== Phosphosite changes in human PC3 prostate cancer cells after 1 h of 10 µM KBU2046 ==

PC3 is an androgen-independent human prostate cancer cell line derived from a bone metastasis. KBU2046 is a small molecule described as a selective inhibitor of cell migration that halts motility without killing cells. Here PC3 cells were exposed to 10 µM KBU2046 or DMSO vehicle for 1 h, and phosphopeptides were enriched on titanium dioxide and quantified with TMT labelling, with treated and control cells of this time point measured in the same multiplex.

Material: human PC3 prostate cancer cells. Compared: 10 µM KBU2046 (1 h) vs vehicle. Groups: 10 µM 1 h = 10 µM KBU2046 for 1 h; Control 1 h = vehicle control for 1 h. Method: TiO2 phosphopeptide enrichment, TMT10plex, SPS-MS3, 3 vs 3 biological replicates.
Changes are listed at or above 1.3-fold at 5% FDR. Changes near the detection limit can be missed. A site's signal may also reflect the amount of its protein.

Of 12132 phosphorylation sites compared, 1 was higher and none lower in “10 µM 1 h” than in “Control 1 h”.

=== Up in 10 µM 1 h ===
• SEPTIN9 T60 [Q9UHD8]: 2.4-fold, q=0.03

One site passed the threshold, threonine 60 of septin-9, a component of the septin filaments that work alongside actin and microtubules in the cytoskeleton. Changes in phosphopeptide level can reflect changes in total protein as well as in phosphorylation, and total protein was not measured in parallel.